== Trypanosoma brucei developmentally regulated phosphoprotein (TB927.1.1000) ==

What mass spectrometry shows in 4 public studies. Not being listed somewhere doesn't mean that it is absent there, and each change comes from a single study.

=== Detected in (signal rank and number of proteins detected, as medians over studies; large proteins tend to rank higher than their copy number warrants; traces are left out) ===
* cultured cells  rank 2200 of 3300 (2 studies, 1700 to 2700)

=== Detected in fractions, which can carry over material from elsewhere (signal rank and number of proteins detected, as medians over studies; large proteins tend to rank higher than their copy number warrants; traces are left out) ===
* cultured cells, mitochondria-enriched fraction  rank 440 of 3000 (2 studies, 410 to 470)

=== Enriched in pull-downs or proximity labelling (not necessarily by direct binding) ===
* Tb927.8.3070-myc induced (tetracycline, 1 day) vs uninduced, anti-myc pull-down [anti-myc pull-downs from procyclic Trypanosoma brucei cells with tetracycline-inducible myc-tagged Tb927.8.3070]: 2.1× (n=3)